# Dimethyl fumarate versus vehicle in plasma of female mice with experimental autoimmune encephalomyelitis fed a lauric acid-rich diet

Female mice were fed a lauric acid-rich diet, then immunized with MOG35-55 to induce experimental autoimmune encephalomyelitis. They were gavaged twice daily with dimethyl fumarate (DMF, 50 mg/kg) or vehicle until day 28. On this diet DMF did not protect against disease, although the drug was still absorbed. Plasma was taken 20 minutes after the last dose.

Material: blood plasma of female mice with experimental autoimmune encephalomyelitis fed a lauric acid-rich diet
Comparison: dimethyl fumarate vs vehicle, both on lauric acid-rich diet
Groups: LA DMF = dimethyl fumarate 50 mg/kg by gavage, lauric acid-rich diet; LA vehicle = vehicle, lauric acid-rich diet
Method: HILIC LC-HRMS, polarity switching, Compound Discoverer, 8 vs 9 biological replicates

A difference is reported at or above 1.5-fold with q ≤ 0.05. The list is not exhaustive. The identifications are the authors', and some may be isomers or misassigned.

Of 88 compounds tested, 1 was higher and 1 lower in “LA DMF” than in “LA vehicle”.

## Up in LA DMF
Metabolite	Fold	Replicates agreeing
Maleamic acid	21×	8/8

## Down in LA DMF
Compound	Fold	Replicates agreeing
Uracil	1.6×	8/8

Maleamic acid, which shares fumarate's four-carbon unsaturated backbone and likely derives from the drug, rises strongly. Uracil falls modestly.